Cap-specific mRNA (nucleoside-2'-O-)-methyltransferase 1 (Cmtr1), Rattus norvegicus

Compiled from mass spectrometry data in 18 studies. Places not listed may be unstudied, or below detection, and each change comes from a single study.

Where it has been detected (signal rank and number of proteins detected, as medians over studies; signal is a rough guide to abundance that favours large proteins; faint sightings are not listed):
- INS-1 832/13 cells	rank 730 of 3200 (1 study)
- INS-1E cells	rank 1000 of 6300 (2 studies, 1000 to 1100)
- INS-1 cells	rank 1500 of 5000 (1 study)
- neurointermediate lobe of pituitary	rank 1900 of 7400 (2 studies, 1400 to 2400)
- Sertoli cells	rank 1800 of 4400 (1 study)
- lateral septum	rank 1900 of 3800 (1 study)
- PC12 cells	rank 1800 of 2900 (2 studies, 980 to 2600)
- thymus	rank 2200 of 3800 (1 study)
- R28 cells	rank 2700 of 4200 (1 study)
- heart primordium	rank 3600 of 7200 (1 study)
- prostate	rank 2700 of 3900 (1 study)
- cultured neuronal cells	rank 3500 of 6300 (1 study)
- primitive heart tube	rank 4100 of 7100 (1 study)
- NR8383 cells	rank 3900 of 6000 (1 study)

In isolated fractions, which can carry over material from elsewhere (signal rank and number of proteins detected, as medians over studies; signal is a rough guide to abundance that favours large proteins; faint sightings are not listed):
- INS-1E cells, cytoplasm	rank 860 of 6800 (1 study)
- INS-1E cells, membranes	rank 1100 of 9300 (1 study)
- INS-1E cells, nucleus	rank 1500 of 9300 (1 study)

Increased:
- Tbx18 transduction vs GFP transduction [neonatal rat ventricular myocytes in culture]: 1.3× (n=5)

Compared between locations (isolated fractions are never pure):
- membrane fraction vs total lysate [Rattus norvegicus INS-1E cells]: 1.5× lower (n=3)

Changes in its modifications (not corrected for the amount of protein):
- S27 phosphorylation (Q5U2Z5): hyperosmotic stress vs untreated [differentiated rat L6 myotubes]: 2.1× higher (n=3)
- S30 phosphorylation (Q5U2Z5): DNP vs untreated [differentiated rat L6 myotubes]: 14× lower (n=4)